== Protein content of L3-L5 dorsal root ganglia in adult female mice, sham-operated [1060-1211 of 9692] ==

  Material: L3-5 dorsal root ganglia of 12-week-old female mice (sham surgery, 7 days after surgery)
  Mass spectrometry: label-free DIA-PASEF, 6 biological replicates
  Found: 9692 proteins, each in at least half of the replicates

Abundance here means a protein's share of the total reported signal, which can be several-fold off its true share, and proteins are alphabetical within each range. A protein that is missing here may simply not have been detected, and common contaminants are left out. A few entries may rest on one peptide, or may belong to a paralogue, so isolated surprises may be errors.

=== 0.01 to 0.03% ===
Abce1; Acsbg1; Adh5; Aimp2; Arl1; Arpc3; Asrgl1; Atl3; Atp4a; Atxn10; Bpnt1; Cab39; Capn1; Cavin2; Cbx3; Ccdc47; Cdc37; Cep170; Cldn19.
Clgn; Cnn2/Cnn3; Col5a2; Cops3; Cops4; Copz1; Cox6b1; Cpne1/Cpne3; Csnk2a1; Csnk2b; Ctbs; Dclk1; Dctn3; Ddb1; Dhcr7; Dnaja2; Dock11; Dock2; Dpp4.
Drp2; Dusp15; Dusp3; Eci1; Eif2s2; Eif2s3x/Eif2s3y; Eif3d; Eif3f; Eif3j1; Eif4h; Emc3; Erlin2; Ermp1; Fau; Fech; Fermt2; Fgf1; Fkbp8; G3bp1.
Gabarapl2; Gmfb; Gpx4; Grb2; Gsto1; H2-D1; Hnrnpdl; Hsph1; Igdcc4; Ighg; Ilf3; Impa1; Inpp1; Iqgap1; Irs2; Islr; Kiaa0319; Ktn1; Lamtor2.
Lancl1; Lasp1; Lias; Lrpprc; Lsm12; Magoh; Mpdu1; Mtarc2; Mtch1; Mtch2; Mtdh; Mtnd4; Naa15; Nae1; Napb; Napg; Nav1; Ncln; Nudc.
Osbpl3; Parva; Pc; Pcyox1l; Pdhx; Phpt1; Poglut1; Ppme1; Ppp1r2; Ppp3r1; Praf2; Prkaca/Prkacb; Prkra; Prpsap1/Prpsap2; Psma2; Psmb3; Psmc4; Psmd13; Psmd6.
Ptma; Pzp; Rab18; Rab3a; Ranbp1; Rdx; Rnh1; Sec61g; Sh3bgrl; Slc25a22; Slc3a2; St3gal5; Stk39; Stx12; Stx7; Stxbp6; Sugt1; Tars1; Tgm2.
Thnsl1; Thop1; Tmod2; Tollip; Trim2; Trim28; Ttc7b; Ttn; U2af1; Ubl4a; Ubr3; Ugp2; Uqcrh; Usp14; Vamp2/Vamp3; Vars2; Vps29; Wbp2; Wrnip1.